== arnC – Undecaprenyl-phosphate 4-deoxy-4-formamido-L-arabinose transferase in Pseudomonas aeruginosa ==

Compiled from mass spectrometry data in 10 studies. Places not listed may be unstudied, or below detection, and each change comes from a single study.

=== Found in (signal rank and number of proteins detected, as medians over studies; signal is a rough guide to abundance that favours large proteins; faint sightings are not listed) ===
* cultured cells (Pseudomonas aeruginosa with Pseudomonas phage WCHPA-P1) [no. 360 of 3400 (1 study)]
* cultured cells (Pseudomonas aeruginosa with Pseudomonas phage phiKZ) [no. 1800 of 2700 (1 study)]
* cultured cells [no. 1900 of 3000 (5 studies, 1000 to 2600)]

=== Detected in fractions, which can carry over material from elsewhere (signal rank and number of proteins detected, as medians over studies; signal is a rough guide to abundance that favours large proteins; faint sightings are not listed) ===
* cultured cells, extracellular vesicles [no. 230 of 1200 (1 study)]

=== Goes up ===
* 24 h biofilms of Pseudomonas aeruginosa clinical isolate (parent strain) | chlorhexidine-adapted strain vs parent strain | 32x (n=3)
* Pseudomonas aeruginosa UCBPP-PA14 cells in MOPS minimal medium | nutrient-replete growth vs 48 h nitrogen starvation | 17x (n=4)
* Pseudomonas aeruginosa PAO1 cells | 10 µM D3 vs DMSO | 1.5x (n=4)